## Serine palmitoyltransferase 1 (Sptlc1) in Mus musculus [O35704]

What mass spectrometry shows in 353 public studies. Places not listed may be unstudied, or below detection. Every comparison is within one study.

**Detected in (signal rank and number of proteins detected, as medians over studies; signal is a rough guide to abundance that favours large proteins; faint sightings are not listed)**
  J774A.1 cells (Mus musculus with Mycobacterium smegmatis); #55 of 390 (1 study)
  primary neurons; #620 of 9200 (1 study)
  intestinal epithelial cells; #760 of 7300 (1 study)
  colon epithelium (Mus musculus with Citrobacter rodentium); #1100 of 6300 (1 study)
  bone marrow inflammatory monocytes; #1100 of 6700 (1 study)
  gastric epithelial cells; #960 of 4400 (1 study)
  liver-recruited macrophages; #1000 of 4600 (1 study)
  liver endothelial cells; #1000 of 4100 (1 study)
  spinal cord macrophages; #1500 of 8400 (1 study)
  MH22a cells; #1400 of 6300 (1 study)
  hepatoma cells; #1600 of 8600 (1 study)
  N9 microglia; #1400 of 6300 (1 study)
  J774A.1 cells; #1000 of 3200 (2 studies, 89 to 2000)
  B16-F10 cells; #1700 of 7400 (1 study)
  Hoxb8-derived neutrophils; #1300 of 3900 (1 study)
  mast cells; #1600 of 6600 (1 study)
  Hoxb8-derived macrophages; #1400 of 5100 (2 studies, 1300 to 1600)
  colon epithelial cells; #1400 of 4700 (5 studies, 880 to 1700)
  intestinal crypts; #1300 of 3800 (2 studies, 1200 to 1400)
  paw skin; #1700 of 6900 (2 studies, 1600 to 1900)
  alveolar type 2 cells; #1300 of 3700 (1 study)
  IMG microglial cells; #1900 of 7700 (2 studies, 1500 to 2300)
  tenocytes; #1700 of 6200 (1 study)
  macrophages; #1600 of 5500 (2 studies, 1500 to 1800)
  CGR8 cells; #1800 of 6000 (1 study)
  jejunum; #2000 of 7600 (2 studies, 1900 to 2100)
  small intestine; #1800 of 6000 (2 studies, 1400 to 2100)
  small intestine epithelium; #1500 of 4200 (2 studies, 1200 to 1800)
  cancer-associated fibroblasts; #1700 of 5500 (1 study)
  skin fibroblasts; #1700 of 5400 (1 study)
  MutuDC cells; #1900 of 6400 (1 study)
  ileum; #1800 of 6100 (1 study)
  Y1 cells; #1400 of 3400 (1 study)
  kidney medullary cells; #1600 of 4200 (1 study)
  KP-1 cells; #1500 of 3600 (1 study)
  blood basophils; #1500 of 3700 (1 study)
  small cell lung cancer cells; #1900 of 5700 (1 study)
  pericytes; #1800 of 5000 (1 study)
  Th17 cells; #2000 of 6000 (1 study)
  Th2 cells; #2200 of 7200 (2 studies, 2000 to 2400)
  intestinal organoids; #1700 of 4600 (3 studies, 1200 to 2800)
  kidney tubules; #2100 of 6100 (2 studies, 2000 to 2100)
  cardiac endothelial cells; #1200 of 2100 (1 study)
  proximal colon; #2100 of 5900 (1 study)
  distal colon; #2100 of 6000 (1 study)
  Hoxb8 progenitor cells; #1900 of 4800 (1 study)
  LM3 cells; #2100 of 5800 (1 study)
  bone marrow-derived dendritic cells; #1500 of 2900 (2 studies, 1400 to 1600)
  bone marrow-derived macrophages; #2000 of 5100 (11 studies, middle half 1600 to 2200)
  AML cells; #2100 of 5600 (1 study)
  Hoxb8-FL cells; #1500 of 2600 (1 study)
  pulmonary artery smooth muscle cells; #1400 of 2200 (1 study)
  alveolar macrophages; #1800 of 4000 (1 study)
  hematopoietic progenitor cells; #2400 of 6600 (1 study)
  osteoclasts; #1700 of 3400 (1 study)
  cortical astrocytes; #2400 of 6500 (1 study)
  C2C12 myotubes; #2200 of 5400 (2 studies, 180 to 4300)
  bone marrow-derived macrophages (Mus musculus with Mycobacterium avium); #1400 of 2100 (1 study)
  naive CD4+ T cells; #2000 of 4200 (2 studies, 1400 to 2600)
  KPK cells; #1800 of 3700 (1 study)
  preosteoclasts; #2300 of 5600 (1 study)
  AML12 cells; #2300 of 5800 (2 studies, 2100 to 2600)
  fibroblasts; #2700 of 7900 (1 study)
  peritoneal macrophages; #2500 of 6800 (1 study)
  NCU10K cells; #1800 of 3600 (1 study)
  lymph node fibroblastic reticular cells; #1600 of 2800 (1 study)
  3T3-L1 adipocytes; #1700 of 3000 (1 study)
  cecal submucosal edema; #1400 of 2100 (1 study)
  mIMCD-3 cells; #2200 of 5100 (2 studies, 1900 to 2500)
  cultured microglia; #2600 of 7000 (1 study)
  sciatic nerve; #2600 of 7000 (3 studies, 1800 to 4400)
  brain endothelial cells; #2200 of 4900 (4 studies, 1300 to 3800)
  intestine; #2500 of 6000 (4 studies, 1400 to 5000)
  bone marrow monocytes; #2000 of 4100 (1 study)
  sperm; #2200 of 4600 (2 studies, 1900 to 2400)
  Pfa1 cells; #2000 of 4100 (1 study)
  embryonic fibroblasts; #2600 of 6500 (18 studies, middle half 2400 to 2700)
  LLC cells; #2400 of 5500 (1 study)
  colon; #2500 of 6100 (6 studies, 2000 to 3500)
  kidney glomerulus; #3000 of 8800 (1 study)
  CD8+ T cells; #2600 of 6700 (12 studies, middle half 2400 to 3100)
  GT1-7 cells; #2100 of 4200 (1 study)
  lung tumor; #2400 of 5500 (1 study)
  BV-2 cells; #2600 of 6200 (3 studies, 2200 to 3000)
  muscle; #2000 of 3500 (1 study)
  CD4+ T cells; #2800 of 7100 (5 studies, 2200 to 3100)
  bone marrow-derived dendritic cells (Mus musculus with Murine coronavirus); #1700 of 2600 (1 study)
  natural killer cells; #2200 of 4600 (2 studies, 1900 to 2600)
  liver sinusoidal endothelial cells; #2700 of 6500 (1 study)
  bEnd.3 cells; #2400 of 5300 (2 studies, 2300 to 2600)
  Ba/F3 cells; #2400 of 5300 (2 studies, 1900 to 3000)
  pluripotent stem cells; #2800 of 7000 (1 study)
  Paneth cells (Mus musculus with Salmonella enterica); #2300 of 4600 (1 study)
  blood progenitor cells; #3100 of 8300 (1 study)
  cytotoxic T cells; #2700 of 6600 (5 studies, 2000 to 3000)
  RAW264.7 cells (Mus musculus with Streptococcus suis); #1800 of 2800 (1 study)
  fetal liver HSPCs; #1900 of 3300 (1 study)
  femur; #2700 of 6200 (1 study)
  activated CD4+ T cells; #2300 of 4600 (2 studies)
  T cells; #2800 of 6800 (2 studies, 2300 to 3400)
  MEF cells; #2500 of 5100 (1 study)
  posterior presomitic mesoderm; #3000 of 7400 (1 study)
  pancreatic cancer cells; #3000 of 7100 (1 study)
  lung neutrophils; #2300 of 4200 (1 study)
  skin; #2500 of 5100 (2 studies, 1200 to 3800)
  RAW264.7 cells; #2600 of 5300 (3 studies, 2500 to 3400)
  bone marrow neutrophils; #2200 of 4000 (3 studies, 1600 to 2400)
  bone marrow; #3100 of 7600 (2 studies, 2500 to 3600)
  spinal cord neural stem cells; #2600 of 5400 (1 study)
  stomach; #3100 of 7700 (3 studies, 2500 to 3400)
  Paneth cells; #2400 of 4600 (1 study)
  ML-1 cells; #3000 of 7100 (1 study)
  peritoneal mast cells; #2400 of 4700 (1 study)
  C2C12 cells; #2800 of 6100 (2 studies, 2700 to 2900)
  primary myoblasts; #2600 of 5000 (2 studies, 1900 to 3300)
  lung; #2900 of 6300 (15 studies, middle half 2100 to 3200)
  glomerular endothelial cells; #2300 of 4000 (1 study)
  calvarial osteoblasts; #2600 of 4800 (1 study)
  leukemia stem cells; #2900 of 6100 (2 studies, 2100 to 3600)
  embryonic stem cells; #2700 of 5300 (19 studies, middle half 2500 to 2900)
  B16 cells; #2800 of 5600 (1 study)
  large intestine; #3200 of 7300 (1 study)
  BMA3.1A7 cells; #2800 of 5500 (1 study)
  glomerulus; #2400 of 4200 (3 studies, 1600 to 3700)
  pancreatic cancer organoids; #2700 of 5100 (1 study)
  subcutaneous adipose tissue; #3500 of 8700 (1 study)
  activated B cells; #3300 of 7800 (2 studies, 2800 to 3800)
  bone marrow pro/pre-B cells; #2400 of 4200 (1 study)
  iKras PDAC cells; #2700 of 5100 (1 study)
  gonadal white adipocytes; #3300 of 7600 (1 study)
  visceral adipose tissue; #3500 of 8700 (1 study)
  immortalized macrophages; #2700 of 4900 (1 study)
  Hepa 1-6 cells; #3400 of 7800 (1 study)
  γδT17 cells; #3000 of 6100 (1 study)
  anterior presomitic mesoderm; #3300 of 7500 (1 study)
  cecum; #2500 of 4200 (1 study)
  lineage-negative bone marrow cells; #2400 of 4000 (1 study)
  glomeruli; #3800 of 9700 (1 study)
  splenic red pulp macrophages; #3100 of 6400 (1 study)
  forearm bone; #3100 of 6400 (1 study)
  pelvis; #3100 of 6100 (1 study)
  E0771 cells; #3000 of 6000 (1 study)
  cortical neurons; #3100 of 6200 (2 studies, 2500 to 3700)
  mesangial cells; #2300 of 3500 (1 study)
  immortalized bone marrow-derived macrophages; #3000 of 5700 (2 studies, 2700 to 3300)
  lymph node T cells; #3400 of 7000 (1 study)
  blastocyst; #2700 of 4400 (3 studies, 2300 to 2900)
  kidney; #3100 of 5900 (15 studies, middle half 2700 to 3800)
  spinal cord stem cell cultures; #3600 of 7700 (1 study)
  dorsal root ganglion; #3600 of 7900 (3 studies, 1400 to 4100)
  inhibitory forebrain neurons; #2500 of 3800 (1 study)
  naive CD8+ T cells; #2800 of 4700 (2 studies, 2500 to 3200)
  forebrain; #3600 of 7600 (1 study)
  spermatogonia; #3200 of 5900 (2 studies, 3100 to 3200)
  embryo; #3000 of 5400 (2 studies, 2700 to 3400)
  NIH-3T3 cells; #3100 of 5500 (4 studies, 610 to 4400)
  podocytes; #3100 of 5500 (2 studies, 2000 to 4100)
  spleen; #3600 of 7500 (5 studies, 3100 to 5100)
  hepatocytes; #3500 of 7100 (2 studies, 2800 to 4200)
  T-cell blasts; #2700 of 4100 (1 study)
  retinal progenitor cells; #2900 of 4700 (1 study)
  late 1-cell embryo; #3000 of 5200 (2 studies, 2900 to 3100)
  reprogrammed hepatocytes; #2600 of 3800 (1 study)
  pancreatic islets; #3800 of 8400 (3 studies, 1100 to 4000)
  somites; #3600 of 7500 (1 study)
  head; #3200 of 5800 (1 study)
  spermatocytes; #3600 of 7000 (1 study)
  B cells; #3400 of 6000 (3 studies, 1900 to 3900)
  MII oocytes; #3200 of 5200 (2 studies, 2800 to 3500)
  ovary; #3400 of 5900 (1 study)
  peritoneal exudate cells; #3100 of 4700 (1 study)
  spleen B cells; #3500 of 5900 (2 studies, 3400 to 3500)
  gonadal adipose tissue; #3700 of 6400 (1 study)
  liver; #3700 of 6400 (27 studies, middle half 3300 to 4500)
  gastruloids; #3300 of 5000 (1 study)
  NSC-34 cells; #3800 of 6300 (1 study)
  blood myeloid cells; #3700 of 6000 (1 study)
  microglia; #4000 of 7000 (5 studies, 2300 to 4500)
  brown adipose tissue; #4300 of 7900 (1 study)
  embryonic cerebral cortex; #3500 of 5300 (1 study)
  diaphragm; #3800 of 6100 (1 study)
  pancreas; #4200 of 7400 (2 studies, 4000 to 4400)
  heart left ventricle; #3500 of 5000 (1 study)
  testis; #4300 of 7800 (4 studies, 3500 to 5600)
  round spermatids; #4100 of 7000 (1 study)
  pancreatic epithelial cells; #3600 of 5400 (1 study)
  thymus; #4400 of 7900 (2 studies, 4200 to 4600)
  cardiac outflow tract; #3900 of 6200 (1 study)
  embryo head; #4400 of 7400 (1 study)
  striatum; #4800 of 8800 (1 study)
  epididymal white adipose tissue; #4200 of 6700 (2 studies, 3800 to 4600)
  subcutaneous white adipose tissue; #4300 of 7100 (2 studies, 3700 to 4900)
  thoracic aorta; #4700 of 7900 (1 study)
  muscle stem cells; #4600 of 6900 (1 study)
  cortex; #4600 of 6700 (1 study)
  lung fibroblasts; #4800 of 7100 (1 study)
  brain; #5200 of 7800 (5 studies, 1800 to 6600)
  mammary xenograft tumor (Homo sapiens with Mus musculus); #5500 of 8300 (1 study)
  hippocampal neurons; #5400 of 8000 (1 study)
  cerebral cortex; #5700 of 8600 (1 study)
  MIN6 cells; #5700 of 8300 (1 study)
  thalamus; #5900 of 8800 (1 study)

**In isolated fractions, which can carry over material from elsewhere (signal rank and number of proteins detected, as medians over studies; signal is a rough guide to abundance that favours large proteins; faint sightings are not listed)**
  bone marrow neutrophils, neutrophil extracellular traps (Mus musculus with SFTS virus); #170 of 4200 (1 study)
  small intestinal epithelial cells, membranes; #290 of 6400 (1 study)
  mesothelial cells, membranes; #290 of 6000 (1 study)
  small intestinal epithelial cells, cytosol; #280 of 4900 (1 study)
  placenta, extracellular vesicles; #170 of 1200 (1 study)
  bone marrow neutrophils, neutrophil extracellular traps; #500 of 4600 (1 study)
  intestine, integral membranes; #440 of 1900 (1 study)
  lung, extracellular vesicles; #530 of 2600 (1 study)
  bone marrow, membranes; #1000 of 8500 (1 study)
  urinary bladder, integral membranes; #480 of 1800 (1 study)
  J774 macrophages, light membranes; #650 of 3100 (1 study)
  bone marrow-derived dendritic cells, phagosomes; #570 of 2300 (1 study)

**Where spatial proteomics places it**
  endoplasmic reticulum; cortical neurons, primary neurons, kidney
  endoplasmic reticulum and golgi apparatus; E14TG2a cells

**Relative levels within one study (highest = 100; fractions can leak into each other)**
  blastocyst 100, MII oocytes 73, late 1-cell embryo 64, morula 40, down to late 2-cell embryo 31
  BV-2 cells 100, cultured microglia 67, microglia 41
  kidney 100, liver 50, brain 41
  lung 100, small intestine 88, stomach 81, bone marrow 74, down to brain 13
  paw skin 100, dorsal root ganglion 33, dorsal spinal cord 12, sciatic nerve 10
  fractions of neural stem cells: nucleus 100, whole 84, cytosol 21
  fractions of 4T1 cells: motile vesicles 100, 2800 g pellet 91, blebbisomes 66, large extracellular vesicles 26, down to small extracellular vesicles 5

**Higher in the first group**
  LPS + IL-4 stimulation vs naive, in primary B cells from mouse lymph nodes, activated in culture: 2.6x (n=3)
  CD3/CD28 activation for 24 h vs non-stimulated, empty vector, in primary CD4+ T cells from mice transduced with an empty vector: 1.6x (n=4)
  CD3/CD28 activation for 48 h vs non-stimulated, empty vector, in primary CD4+ T cells from mice transduced with an empty vector: 2x (n=4)
  CYLD-deficient vs wild-type, day 3 of reprogramming, in mouse embryonic fibroblasts and early iPSC colonies during reprogramming with Yamanaka factors: 1.6x (n=3)
  CYLD-deficient vs wild-type, day 4 of reprogramming, in mouse embryonic fibroblasts and early iPSC colonies during reprogramming with Yamanaka factors: 1.6x (n=3)
  day 4 neutrophils vs day 0 progenitors, control cells, in neutrophils differentiated from mouse Hoxb8 cells for 4 days vs mouse Hoxb8 cell-derived progenitors, before differentiation: 2.1x (n=3)
  DEN-induced tumor vs saline-treated liver, in mitochondria isolated from liver of adult C3H/HeJ mice: 8.2x (n=8)
  DEN-induced tumor vs nontumor tissue of DEN-treated mice, in mitochondria isolated from liver of adult C3H/HeJ mice: 11x (n=9)
  CCl4 vs olive oil control, in liver of male C57BL/6 mice: 1.3x (n=3)
  hepatocyte Tsc1 knockout with RagA GTP vs wild type, in livers of adult female mice after 24 h fasting: 1.7x (n=4)
  hepatocyte-specific Atg7 knockout vs control, in cytoplasmic fraction of livers from 3-month-old C57BL/6 mice: 7.3x
  hepatocyte Atg7 knockout with p62 S351A vs control, in cytoplasmic fraction of livers from 3-month-old C57BL/6 mice: 3.3x
  hepatocyte Atg7 knockout with p62 T352A vs control, in cytoplasmic fraction of livers from 3-month-old C57BL/6 mice: 2.9x
  C26 tumour-bearing cachexia vs PBS control, both vehicle-treated, in liver of adult male CD2F1 mice: 1.5x (n=4)
  high-fat diet vs normal chow diet, in liver of mice: 1.5x (n=8)
  osmotic stress (sucrose 450 mosm/L, 24 h) vs control medium, both mock transfected, in mouse embryonic fibroblast (MEF) cells: 1.6x (n=5)
  osmotic stress (sucrose 450 mosm/L, 24 h) vs control medium, both Bpgm knockdown, in mouse embryonic fibroblast (MEF) cells: 1.6x (n=5)
  8F mini-oocytes (day 21) vs in vivo fully grown oocytes, in oocyte-like cells (mini-oocytes) induced in culture from mouse embryonic stem cells vs fully grown oocytes collected from ovaries of mice: 2.5x (n=3)
  valinomycin vs vehicle, in mouse NIH-3T3 fibroblasts: 1.5x (n=3)
  beta-cell Vps41 knockout vs floxed control, in pancreatic islets of female mice: 1.5x (n=3)
  Ddx41 KI/KI knock-in vs wild type, in retina of mice: 1.8x (n=3)
  imiquimod with vehicle gel vs vehicle gel only, in back skin of adult mice: 1.7x (n=6)
  zygotene vs leptotene spermatocytes, in sorted male germ cells from mouse testis: 2.3x (n=3)

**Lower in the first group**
  TLR9 ligand added vs none, in wild-type B cells stimulated with anti-IgM and anti-CD40, in splenic CD23+ B cells from mice, purified and stimulated in vitro: 1.4x (n=4)
  TLR9 ligand added vs none, in Rock1 knockout B cells stimulated with anti-IgM and anti-CD40, in splenic CD23+ B cells from mice, purified and stimulated in vitro: 1.5x (n=4)
  4 weeks vs 1 week of age, in brain of C57BL/6J mice: 1.8x (n=9)
  Lonp1 siRNA knockdown vs non-targeting siRNA, both in Clpp knockout cells, in immortalized mouse embryonic fibroblasts: quantified only in CLPP KO (n=3)
  Lrrc58 siRNA B vs scramble siRNA, in primary hepatocytes isolated from mouse liver, cultured: 1.4x (n=5)
  late 2-cell embryo vs late 1-cell embryo, in mouse oocytes and preimplantation embryos: 2.1x (n=3)
  p62 T352A knock-in vs p62 wild type, both with hepatocyte Atg7 knockout, in cytoplasmic fraction of livers from 3-month-old C57BL/6 mice: 3x
  14-week-old vs 4-week-old females, in sciatic nerve of C57BL/6J mice: 2.2x (n=3)
  early pachytene vs zygotene spermatocytes, in sorted male germ cells from mouse testis: 1.7x (n=3)

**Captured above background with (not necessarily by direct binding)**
  ATG7(2) pull-down vs empty vector pull-down, in anti-FLAG pull-downs from Atg7 knockout mouse embryonic fibroblasts: 2.1x (n=3)
  FLAG-Eif4a2 PTC pull-down vs empty FLAG vector, in anti-FLAG pull-downs from Eif4a2-knockout mouse embryonic stem cells: 2.8x (n=3)

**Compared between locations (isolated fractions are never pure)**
  MoVes vs small EVs, in extracellular vesicles from mouse 4T1 breast cancer cells: 24x higher (n=3)
  MoVes vs large EVs, in extracellular vesicles from mouse 4T1 breast cancer cells: 3.2x higher (n=3)
  brain capillary fraction vs whole brain lysate, in Mus musculus: 3x higher (n=4)
  dorsal spinal cord vs dorsal root ganglia, in Mus musculus: 2.8x lower (n=6)
  villi vs crypts, both pair-fed, in Mus musculus: 1.5x higher (n=7)
  kidney vs brain, in Mus musculus: 2.4x higher (n=2)
  lung vs liver, ZT7, in Mus musculus nuclear extract: 3.2x higher (n=3)
  nucleus vs cytosol, in mouse neural stem cells: 4.6x higher (n=4)
  epithelial cell-enriched fraction vs whole jejunum tissue, in Mus musculus: 1.9x higher (n=9)
  TIS vs parental cell lysate, in Mus musculus T-cell blasts: 9.2x higher (n=3)
  TIS vs parental cell lysate, in Mus musculus T-cell blasts: 5.5x higher (n=3)